## Ferrochelatase (fech) in Danio rerio

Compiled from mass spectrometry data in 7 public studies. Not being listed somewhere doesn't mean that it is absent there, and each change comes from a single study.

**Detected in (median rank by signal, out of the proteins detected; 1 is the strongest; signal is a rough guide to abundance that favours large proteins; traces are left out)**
- atrium | no. 740 of 5300 (1 study)
- ventricle | no. 1000 of 5000 (1 study)
- sperm | no. 1400 of 4700 (1 study)
- larva | no. 2400 of 6000 (1 study)
- PAC2 cells | no. 3300 of 6400 (1 study)
- larval trunk | no. 3200 of 5700 (1 study)
- liver | no. 3100 of 5200 (1 study)

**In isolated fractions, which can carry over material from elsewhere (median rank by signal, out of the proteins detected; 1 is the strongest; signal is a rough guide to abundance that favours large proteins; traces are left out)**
- skeletal muscle, mitochondria | no. 250 of 1100 (1 study)